Pseudomonas putida KT2440 isoprenol strain with CRISPRi of PP_0368, PP_0751, PP_0812 and PP_0815 versus control

In this isoprenol-producing Pseudomonas putida KT2440 strain, a CRISPR interference guide array represses four genes: the acyl-CoA dehydrogenase PP_0368, the malate:quinone oxidoreductase mqo1 (PP_0751), and PP_0812 and PP_0815 of the cytochrome bo3 ubiquinol oxidase operon. The whole-cell proteome is compared with the study's control strain.

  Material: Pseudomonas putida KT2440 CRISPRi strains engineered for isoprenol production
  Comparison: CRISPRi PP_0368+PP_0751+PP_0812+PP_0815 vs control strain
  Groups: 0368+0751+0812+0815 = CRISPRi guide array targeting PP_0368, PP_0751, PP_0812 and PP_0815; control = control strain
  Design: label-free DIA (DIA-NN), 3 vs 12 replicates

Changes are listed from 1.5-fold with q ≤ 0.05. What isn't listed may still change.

Of 1901 proteins tested, 86 were higher and 144 lower in “0368+0751+0812+0815” than in “control”.

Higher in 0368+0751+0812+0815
  PP_2006, TULIP family P47-like protein  20×, 3/3 agree, q=0.0002
  pntAA, proton-translocating NAD(P)(+) transhydrogenase  11×, 3/3 agree, q=0.0004
  yfcH, Conserved protein with NAD(P)-binding Rossmann-fold domain  8.7×, 3/3 agree, q=0.003
  phnW, 2-aminoethylphosphonate--pyruvate transaminase  7.6×, 3/3 agree, q=5e-05
  PP_2007, p-47-related protein  6.2×, 3/3 agree, q=0.01
  fpvA, Outer membrane ferripyoverdine receptor FpvA, TonB-dependent  6.1×, 3/3 agree, q=0.003
  PP_3126, Polysaccharide exported protein  6×, 3/3 agree, q=0.001
  PP_2792, DUF6285 domain-containing protein  6×, 3/3 agree, q=3e-08
  PP_1661, Dehydrogenase subunit  5.7×, 3/3 agree, q=0.008
  PP_5483, DUF4145 domain-containing protein  5.7×, 3/3 agree, q=0.02
  PP_2794, Oxidoreductase, short chain dehydrogenase/reductase family  5.5×, 3/3 agree, q=0.0003
  phnX, Phosphonoacetaldehyde hydrolase  5×, 3/3 agree, q=0.0001
  PP_2793, Acyl-CoA dehydrogenase family protein  4.8×, 3/3 agree, q=0.0001
  fumC-I, Fumarate hydratase class II  4.4×, 3/3 agree, q=0.02
  tdcG-II, L-serine dehydratase  4×, 2/2 agree, q=0.05
  PP_4554, Activator of Hsp90 ATPase homologue 1-like C-terminal domain-containing protein  3.8×, 3/3 agree, q=0.0003
  PP_4363, Sensor histidine kinase/response regulator  3.7×, 3/3 agree, q=0.006
  PP_3924, SCP2 domain-containing protein  3.7×, 3/3 agree, q=0.006
  PP_2791, Aminoglycoside phosphotransferase  3.6×, 3/3 agree, q=0.002
  PP_4362, HPt domain-containing protein  3.5×, 3/3 agree, q=0.04
  cioA, Ubiquinol oxidase subunit I, cyanide insensitive  3.4×, 3/3 agree, q=0.009
  PP_4470, Transcriptional regulator (Arc domain-containing)  3.3×, 3/3 agree, q=0.004
  pntB, NAD(P) transhydrogenase subunit beta  3.3×, 3/3 agree, q=0.02
  PP_2144, Transcriptional regulator, TetR family  3.3×, 3/3 agree, q=0.0009
  PP_4689, Heme/hemin ABC transporter, periplasmic heme/hemin-binding protein  3.2×, 3/3 agree, q=0.03
  PP_3699, Uncharacterized protein  3.2×, 3/3 agree, q=0.004
  PP_2380, Transporter  3.2×, 3/3 agree, q=0.004
  PP_5392, Beta-propeller fold lactonase family protein  3.1×, 3/3 agree, q=0.002
  PP_4652, Membrane protein  3.1×, 3/3 agree, q=0.02
  PP_3950, Methyl-accepting chemotaxis transducer  3×, 3/3 agree, q=0.02
  yejF, Microcin C transporter-ATP binding subunit  2.9×, 3/3 agree, q=0.006
  cumA, Multicopper oxidase  2.7×, 3/3 agree, q=0.02
  PP_3775, Sarcosine oxidase  2.7×, 3/3 agree, q=0.008
  PP_0913, Imelysin-like domain-containing protein  2.7×, 3/3 agree, q=5e-06
  PP_4785, Sel1 repeat family protein  2.7×, 3/3 agree, q=0.02
  PP_4555, YCII-related domain-containing protein  2.6×, 3/3 agree, q=0.02
  exbB, Biopolymer transport protein ExbB  2.6×, 3/3 agree, q=0.04
  PP_4959, Diguanylate cyclase  2.5×, 3/3 agree, q=0.008
  PP_3629, PhnB-like domain-containing protein  2.5×, 3/3 agree, q=0.02
  PP_0544, Arginine/agmatine antiporter  2.5×, 3/3 agree, q=0.02
  PP_4521, Aerotaxis receptor  2.4×, 3/3 agree, q=0.04
  ccoO-I, Cytochrome c oxidase subunit, cbb3-type  2.3×, 3/3 agree, q=0.01
  PP_1348, 8-oxo-dGTP diphosphatase  2.3×, 3/3 agree, q=0.03
  PP_4817, MaoC domain protein  2.3×, 3/3 agree, q=0.0001
  ppgL, L-alpha-hydroxyglutaric acid gamma-lactonase  2.2×, 3/3 agree, q=0.02
  PP_3441, BioF2-like acetyltransferase domain-containing protein  2.2×, 3/3 agree, q=0.04
  ydcS, Polyamine ABC transporter, periplasmic polyamine-binding protein  2.1×, 3/3 agree, q=0.03
  ansB, Glutaminase-asparaginase  2.1×, 3/3 agree, q=0.0002
  pstS, Phosphate-binding protein PstS  2.1×, 3/3 agree, q=0.02
  PP_3134, Transferase  2×, 3/3 agree, q=0.008
  mqo2, Probable malate:quinone oxidoreductase 2  2×, 3/3 agree, q=7e-06
  fadB, Fatty acid oxidation complex subunit alpha  1.9×, 3/3 agree, q=4e-06
  eutB, Ethanolamine ammonia-lyase large subunit  1.9×, 3/3 agree, q=0.01
  fusB, Elongation factor G 2  1.9×, 3/3 agree, q=0.03
  mcpQ, Methyl-accepting chemotaxis protein McpQ  1.9×, 3/3 agree, q=0.002
  PP_4949, Peptidase, TldD/PmbA family  1.9×, 3/3 agree, q=0.02
  PP_2528, O-acetylhomoserine (Thiol)-lyase  1.9×, 3/3 agree, q=0.004
  PP_4867, Branched-chain amino acid ABC transporter, periplasmic amino acid-binding protein (BraC-like)  1.9×, 3/3 agree, q=3e-05
  ypfJ, Zinc metalloprotease  1.9×, 3/3 agree, q=0.02
  regA, Photosynthetic apparatus regulatory protein RegA  1.8×, 3/3 agree, q=0.0004
  PP_1842, Glutamine amidotransferase, class I  1.8×, 3/3 agree, q=0.04
  fadA, 3-ketoacyl-CoA thiolase  1.8×, 3/3 agree, q=9e-07
  PP_3547, NAD(P)-binding oxidoreductase with NAD(P)-binding Rossmann-fold domain  1.8×, 3/3 agree, q=0.01
  PP_2305, PNPLA domain-containing protein  1.8×, 3/3 agree, q=0.01
  PP_3431, D-lactate dehydratase  1.8×, 3/3 agree, q=0.01
  proC, Pyrroline-5-carboxylate reductase  1.7×, 3/3 agree, q=0.006
  PP_1499, Flavohemoglobin expression-modulating QEGLA motif protein  1.7×, 3/3 agree, q=0.03
  PP_0765, Adhesin  1.7×, 3/3 agree, q=0.005
  PP_4203, Electron transfer flavoprotein-ubiquinone oxidoreductase  1.7×, 3/3 agree, q=5e-06
  gpx, Glutathione peroxidase  1.7×, 3/3 agree, q=0.02
  PP_3108, Rhs-related protein  1.7×, 3/3 agree, q=0.01
  PP_0766, DUF1329 domain-containing protein  1.7×, 3/3 agree, q=1e-05
  PP_1230, DUF945 domain-containing protein  1.7×, 3/3 agree, q=0.002
  ohr, Organic hydroperoxide resistance protein  1.7×, 3/3 agree, q=0.03
  frmA, alcohol dehydrogenase  1.6×, 3/3 agree, q=0.03
  PP_4310, Hydantoin racemase  1.6×, 3/3 agree, q=0.002
  artJ, L-arginine ABC transporter-periplasmic binding subunit  1.6×, 3/3 agree, q=0.0009
  PP_5426, Uncharacterized protein  1.5×, 3/3 agree, q=0.04
  PP_1633, Quorum-sensing-regulated virulence factor  1.5×, 3/3 agree, q=0.02
  PP_4315, Enzyme  1.5×, 3/3 agree, q=0.002
  PP_3382, Gluconate 2-dehydrogenase cytochrome c subunit  1.5×, 3/3 agree, q=0.004
  yhdW, Amino-acid ABC transporter-binding protein YhdW  1.5×, 3/3 agree, q=0.0009
  spuD, Spermidine/putrescine ABC transporter-periplasmic subunit  1.5×, 3/3 agree, q=2e-05
  PP_3706, ATP-grasp fold RimK-type domain-containing protein  1.5×, 3/3 agree, q=0.005

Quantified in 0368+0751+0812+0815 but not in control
  PP_2379, Cytochrome oxidase biogenesis protein  3/3 replicates
  dppA-I, Dipeptide ABC transporter-periplasmic binding protein  3/3 replicates

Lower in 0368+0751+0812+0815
  PP_0368, Acyl-CoA dehydrogenase  27×, 2/2 agree, q=1e-13
  pedE, Quinoprotein alcohol dehydrogenase PedE  20×, 3/3 agree, q=2e-05
  emrA, Multidrug efflux transport system-membrane fusion protein  20×, 3/3 agree, q=2e-11
  aldB-II, Aldehyde dehydrogenase  14×, 3/3 agree, q=2e-06
  PP_0375, Prolyl oligopeptidase family protein  8.4×, 3/3 agree, q=7e-06
  capB, Cold shock protein CapB  8.2×, 3/3 agree, q=5e-06
  cyoA, Ubiquinol oxidase subunit 2  7×, 3/3 agree, q=8e-14
  gcvP1, Glycine dehydrogenase (decarboxylating) 1  6.6×, 2/2 agree, q=2e-07
  PP_4856, Bacterioferritin  5.6×, 3/3 agree, q=0.0003
  lipA, Lipoyl synthase  5.1×, 2/2 agree, q=1e-05
  PP_1272, Multidrug efflux MFS membrane fusion protein  5×, 2/2 agree, q=2e-06
  aceA, Isocitrate lyase  4.6×, 3/3 agree, q=1e-05
  pqqC, Pyrroloquinoline-quinone synthase  4.5×, 3/3 agree, q=1e-07
  mqo1, Probable malate:quinone oxidoreductase 1  4.5×, 3/3 agree, q=1e-09
  PP_5700, Ribosomal subunit interface protein  4.3×, 2/2 agree, q=0.001
  PP_1142, DUF2288 domain-containing protein  4.2×, 2/2 agree, q=0.01
  gtsC, Mannose/glucose ABC transporter, permease protein  3.8×, 3/3 agree, q=0.001
  cyoB, Cytochrome bo(3) ubiquinol oxidase subunit 1  3.8×, 3/3 agree, q=1e-05
  PP_4911, ABC-type transport auxiliary lipoprotein component domain-containing protein  3.7×, 3/3 agree, q=4e-06
  deaD, ATP-dependent RNA helicase DeaD  3.6×, 3/3 agree, q=3e-07
  sucD, Succinate--CoA ligase  3.5×, 3/3 agree, q=4e-10
  sucC, Succinate--CoA ligase [ADP-forming] subunit beta  3.5×, 3/3 agree, q=1e-12
  ccoN-II, cytochrome-c oxidase  3.5×, 2/2 agree, q=0.02
  pqqB, Coenzyme PQQ synthesis protein B  3.3×, 3/3 agree, q=1e-06
  pqqE, PqqA peptide cyclase  3.1×, 3/3 agree, q=6e-06
  flgG, Flagellar basal-body rod protein FlgG  2.9×, 3/3 agree, q=0.009
  valS, Valine--tRNA ligase  2.9×, 3/3 agree, q=2e-08
  katA, Catalase  2.8×, 3/3 agree, q=0.03
  xenB, Xenobiotic reductase B  2.7×, 2/2 agree, q=0.01
  PP_2059, UPF0337 protein PP_2059  2.6×, 3/3 agree, q=0.006
  PP_2220, C4-type zinc finger protein, DksA/TraR family  2.6×, 3/3 agree, q=0.003
  PP_2052, Bifunctional enzyme: sugar-phosphatase/mannitol-1-phosphate 5-dehydrogenase  2.5×, 2/2 agree, q=0.006
  ydiJ, D-2-hydroxyglutarate dehydrogenase  2.5×, 3/3 agree, q=0.0008
  PP_0168, Surface adhesion protein  2.5×, 3/3 agree, q=0.01
  PP_2333, GntR family transcriptional regulator  2.5×, 3/3 agree, q=0.04
  PP_5458, Secreted protein  2.5×, 3/3 agree, q=0.01
  trhO, tRNA uridine(34) hydroxylase  2.4×, 2/2 agree, q=0.03
  kguE, Epimerase  2.4×, 3/3 agree, q=9e-05
  PP_2182, ProQ/FinO domain-containing protein  2.4×, 3/3 agree, q=0.0002
  PP_5710, Lipoprotein  2.4×, 2/2 agree, q=0.008
  oprB-I, Carbohydrate-selective porin  2.4×, 3/3 agree, q=1e-06
  phoP, Two component system DNA-binding transcriptional dual regulator  2.3×, 3/3 agree, q=9e-07
  prpC, Citrate synthase  2.3×, 3/3 agree, q=2e-06
  gcvH1, Glycine cleavage system H protein 1  2.2×, 2/2 agree, q=0.05
  PP_4552, MaoC-like domain-containing protein  2.2×, 3/3 agree, q=0.04
  PP_2002, Enzyme  2.2×, 3/3 agree, q=0.02
  rluB, Pseudouridine synthase  2.1×, 3/3 agree, q=5e-06
  PP_4682, Uncharacterized protein  2.1×, 3/3 agree, q=0.009
  PP_1737, ABC transporter  2.1×, 2/2 agree, q=0.04
  rbfA, Ribosome-binding factor A  2.1×, 3/3 agree, q=3e-06
  mmsA-I, methylmalonate-semialdehyde dehydrogenase (CoA acylating)  2.1×, 3/3 agree, q=0.0003
  nrdB, Ribonucleoside-diphosphate reductase subunit beta  2×, 3/3 agree, q=0.0003
  engB, Probable GTP-binding protein EngB  2×, 3/3 agree, q=0.03
  PP_4707, OsmY-related protein  2×, 3/3 agree, q=0.03
  kguK, 2-ketogluconokinase  2×, 3/3 agree, q=8e-05
  rimP, Ribosome maturation factor RimP  2×, 3/3 agree, q=0.01
  phoQ, histidine kinase  1.9×, 3/3 agree, q=1e-05
  ycfJ, Regulator of flagellation  1.9×, 3/3 agree, q=7e-07
  iscA, Iron-binding protein IscA  1.9×, 3/3 agree, q=0.02
  PP_5658, Uncharacterized protein  1.9×, 3/3 agree, q=0.003
  rpmF, Large ribosomal subunit protein bL32  1.9×, 3/3 agree, q=0.0001
  rlmE, Ribosomal RNA large subunit methyltransferase E  1.9×, 3/3 agree, q=0.05
  ybiT, ATP-binding component of a transport system  1.9×, 3/3 agree, q=7e-06
  rpmH, Large ribosomal subunit protein bL34  1.9×, 3/3 agree, q=5e-05
  iscU, Iron-sulfur cluster assembly scaffold protein IscU  1.9×, 3/3 agree, q=0.02
  gtsB, Mannose/glucose ABC transporter, permease protein  1.9×, 3/3 agree, q=0.0004
  acnA-II, aconitate hydratase  1.8×, 3/3 agree, q=6e-05
  PP_0596, Omega-amino acid--pyruvate aminotransferase  1.8×, 3/3 agree, q=0.0003
  rpsD, Small ribosomal subunit protein uS4  1.8×, 3/3 agree, q=6e-06
  ptxS, HTH-type transcriptional regulator PtxS  1.8×, 3/3 agree, q=0.0009
  fliD, Flagellar hook-associated protein 2  1.8×, 3/3 agree, q=0.01
  PP_0615, Branched-chain amino acid ABC transporter, ATP-binding protein  1.8×, 3/3 agree, q=0.03
  gtsD, Mannose/glucose ABC transporter-ATP binding subunit  1.8×, 3/3 agree, q=4e-05
  ptxD, Phosphonate dehydrogenase  1.8×, 3/3 agree, q=0.0005
  PP_4562, Uncharacterized protein  1.7×, 3/3 agree, q=0.05
  ppiC-II, Peptidyl-prolyl cis-trans isomerase C (Rotamase C)  1.7×, 3/3 agree, q=0.05
  hpd, 4-hydroxyphenylpyruvate dioxygenase  1.7×, 3/3 agree, q=2e-06
  PP_0017, Transcriptional regulator  1.7×, 3/3 agree, q=0.0009
  PP_2907, DNA-binding response regulator  1.7×, 3/3 agree, q=0.0002
  rpsH, Small ribosomal subunit protein uS8  1.7×, 3/3 agree, q=1e-06
  gnuK, Gluconokinase  1.7×, 3/3 agree, q=0.005
  rpmD, Large ribosomal subunit protein uL30  1.7×, 3/3 agree, q=7e-05
  rpsQ, Small ribosomal subunit protein uS17  1.7×, 3/3 agree, q=7e-06
  rpsK, Small ribosomal subunit protein uS11  1.7×, 3/3 agree, q=1e-05
  nadA, Quinolinate synthase  1.7×, 3/3 agree, q=0.003
  rplS, Large ribosomal subunit protein bL19  1.7×, 3/3 agree, q=2e-06
  rpsT, Small ribosomal subunit protein bS20  1.7×, 3/3 agree, q=0.0002
  PP_2128, CheV-like chemotaxis protein  1.7×, 3/3 agree, q=0.03
  rpsN, Small ribosomal subunit protein uS14  1.6×, 3/3 agree, q=7e-05
  rplK, Large ribosomal subunit protein uL11  1.6×, 3/3 agree, q=2e-05
  rpsJ, Small ribosomal subunit protein uS10  1.6×, 3/3 agree, q=2e-05
  iscS, Cysteine desulfurase IscS  1.6×, 3/3 agree, q=1e-05
  rplC, Large ribosomal subunit protein uL3  1.6×, 3/3 agree, q=2e-06
  rplL, Large ribosomal subunit protein bL12  1.6×, 3/3 agree, q=0.002
  ppa, Inorganic pyrophosphatase  1.6×, 3/3 agree, q=0.0009
  oprH, Outer membrane protein H1  1.6×, 3/3 agree, q=0.005
  rplI, Large ribosomal subunit protein bL9  1.6×, 3/3 agree, q=7e-05
  PP_1503, DUF4398 domain-containing protein  1.6×, 3/3 agree, q=0.02
  rpmB, Large ribosomal subunit protein bL28  1.6×, 3/3 agree, q=1e-05
  rpsI, Small ribosomal subunit protein uS9  1.6×, 3/3 agree, q=7e-05
  rpsO, Small ribosomal subunit protein uS15  1.6×, 3/3 agree, q=0.0007
  rplE, Large ribosomal subunit protein uL5  1.6×, 3/3 agree, q=2e-05
  rpsE, Small ribosomal subunit protein uS5  1.6×, 3/3 agree, q=6e-06
  ilvI, Acetolactate synthase  1.6×, 3/3 agree, q=3e-05
  rplU, Large ribosomal subunit protein bL21  1.6×, 3/3 agree, q=2e-05
  rplO, Large ribosomal subunit protein uL15  1.6×, 3/3 agree, q=1e-06
  prpB, 2-methylisocitrate lyase  1.6×, 3/3 agree, q=1e-05
  rpsU, Small ribosomal subunit protein bS21  1.6×, 3/3 agree, q=0.0002
  rplT, Large ribosomal subunit protein bL20  1.6×, 3/3 agree, q=0.0004
  rplF, Large ribosomal subunit protein uL6  1.6×, 3/3 agree, q=3e-05
  ilvC, Ketol-acid reductoisomerase (NADP(+))  1.6×, 3/3 agree, q=5e-06
  rpsG, Small ribosomal subunit protein uS7  1.6×, 3/3 agree, q=1e-05
  rplA, Large ribosomal subunit protein uL1  1.6×, 3/3 agree, q=3e-06
  sucA, oxoglutarate dehydrogenase (succinyl-transferring)  1.6×, 3/3 agree, q=2e-06
  rplV, Large ribosomal subunit protein uL22  1.6×, 3/3 agree, q=0.001
  spuB, Glutamylpolyamine synthetase  1.6×, 3/3 agree, q=0.0002
  rpsP, Small ribosomal subunit protein bS16  1.5×, 3/3 agree, q=0.0002
  ispH, 4-hydroxy-3-methylbut-2-enyl diphosphate reductase  1.5×, 3/3 agree, q=0.02
  rpsA, 30S ribosomal protein S1  1.5×, 3/3 agree, q=2e-06
  nrdA, Ribonucleoside-diphosphate reductase  1.5×, 3/3 agree, q=1e-05
  algC, Phosphomannomutase/phosphoglucomutase  1.5×, 3/3 agree, q=0.003
  PP_0658, Homocysteine S-methyltransferase family protein  1.5×, 3/3 agree, q=0.001
  gltB, L-glutamate synthase(NADPH) alpha subunit  1.5×, 3/3 agree, q=0.0003
  rpsM, Small ribosomal subunit protein uS13  1.5×, 3/3 agree, q=9e-05
  pcaR, Transcription regulatory protein (Pca regulon)  1.5×, 3/3 agree, q=0.03
  rplY, Large ribosomal subunit protein bL25  1.5×, 3/3 agree, q=0.01
  rpsB, Small ribosomal subunit protein uS2  1.5×, 3/3 agree, q=4e-05
  PP_2233, Hydrolase, isochorismatase family  1.5×, 3/3 agree, q=0.03
  prpF, Aconitate isomerase  1.5×, 3/3 agree, q=0.0002
  yiaD, OmpA/MotB domain-containing protein  1.5×, 3/3 agree, q=0.001
  rpmC, Large ribosomal subunit protein uL29  1.5×, 3/3 agree, q=0.005
  rplP, Large ribosomal subunit protein uL16  1.5×, 3/3 agree, q=0.0001
  rplR, Large ribosomal subunit protein uL18  1.5×, 3/3 agree, q=9e-05
  tsf, Elongation factor Ts  1.5×, 3/3 agree, q=1e-07
  rhlE, ATP-dependent RNA helicase RhlE  1.5×, 3/3 agree, q=2e-05
  PP_0129, diguanylate cyclase  1.5×, 3/3 agree, q=0.0003
  ibpA, Small heat shock protein IbpA  1.5×, 3/3 agree, q=0.001

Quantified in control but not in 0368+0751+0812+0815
  PP_1399, Heme utilization protein  12/12 replicates
  PP_2668, ABC efflux transporter, ATP-binding protein  12/12 replicates
  agmR, Glycerol metabolism activator  11/12 replicates
  nicB, Nicotinate dehydrogenase subunit B  12/12 replicates
  PP_2666, Rhodanese domain-containing protein  12/12 replicates
  opdH, Tricarboxylate-specific outer membrane porin  11/12 replicates
  PP_2678, Hydrolase  10/12 replicates

PP_0368, Mqo1 and the bo3 oxidase subunits CyoA and CyoB all decrease, in line with the guide targets. The cyanide-insensitive oxidase CioA and the transhydrogenase PntAA/PntB increase, and the alcohol dehydrogenase PedE and aldehyde dehydrogenase AldB-II fall markedly. Ribosomal proteins are modestly lower overall, which may reflect slower growth.